KPNA6 – Importin subunit alpha, Chlorocebus sabaeus

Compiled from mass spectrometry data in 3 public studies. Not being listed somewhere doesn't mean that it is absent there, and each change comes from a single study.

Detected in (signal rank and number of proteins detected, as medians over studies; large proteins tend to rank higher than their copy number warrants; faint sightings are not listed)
COS-7 cells; no. 1200 of 7900 (1 study)
Vero E6 cells; no. 1800 of 4000 (1 study)
Vero E6 cells (Chlorocebus sabaeus with Severe acute respiratory syndrome coronavirus 2); no. 2200 of 4300 (2 studies, 2000 to 2300)